# Schizosaccharomyces pombe Up-regulated during septation protein 1 (uds1)

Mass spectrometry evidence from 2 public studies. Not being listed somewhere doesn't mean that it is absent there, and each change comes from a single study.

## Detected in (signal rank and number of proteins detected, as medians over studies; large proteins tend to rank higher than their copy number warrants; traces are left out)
- cultured cells [#1100 of 3600 (1 study)]

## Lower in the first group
- Schizosaccharomyces pombe whole-cell lysates; phosphate-free medium for 8 h vs before starvation: 1.7-fold
- Schizosaccharomyces pombe whole-cell lysates; phosphate-free medium for 12 h vs before starvation: 2.6-fold
- Schizosaccharomyces pombe whole-cell lysates; phosphate-free medium for 24 h vs before starvation: 5-fold